Anionic lipids in calcific versus mildly diseased tricuspid aortic valve tissue from men with aortic stenosis

Tricuspid aortic valves were taken from men undergoing valve replacement for severe aortic stenosis. Each valve was dissected macroscopically into mildly diseased, fibrotic and calcific pieces, and calcific pieces are compared here with mildly diseased ones. Targeted negative-mode LC-MS quantified anionic phospholipids, their lyso forms and GM3 gangliosides against class-matched internal standards.

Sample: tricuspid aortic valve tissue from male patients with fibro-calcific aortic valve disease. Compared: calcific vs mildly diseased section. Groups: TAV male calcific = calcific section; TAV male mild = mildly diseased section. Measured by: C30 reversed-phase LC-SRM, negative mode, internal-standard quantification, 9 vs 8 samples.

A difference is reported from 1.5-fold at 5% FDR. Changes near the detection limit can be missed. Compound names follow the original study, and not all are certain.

Of 64 compounds tested, 2 were higher and 4 lower in “TAV male calcific” than in “TAV male mild”.

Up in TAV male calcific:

| metabolite | factor | same direction in | q |
| --- | --- | --- | --- |
| LPI 18:1 | 2.3x | 8/9 | 0.03 |
| LPI 18:0 | 2.3x | 9/9 | 0.03 |

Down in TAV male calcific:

| molecule | factor | same direction in | q |
| --- | --- | --- | --- |
| PS 18:1_20:1 | 2.6x | 9/9 | 0.02 |
| PS 18:1_22:1 | 2.6x | 9/9 | 0.02 |
| PS 18:0_18:1 | 2.1x | 9/9 | 0.05 |
| CL 72:6 | 1.8x | 9/9 | 0.03 |

Few species pass the test. Two lysophosphatidylinositols, LPI 18:1 and LPI 18:0, are higher, while three phosphatidylserines and the cardiolipin CL 72:6 are lower. The fall in phosphatidylserines matches a loss of this anionic lipid class in calcifying valve tissue, and the lower cardiolipin may reflect fewer mitochondria in the calcified regions.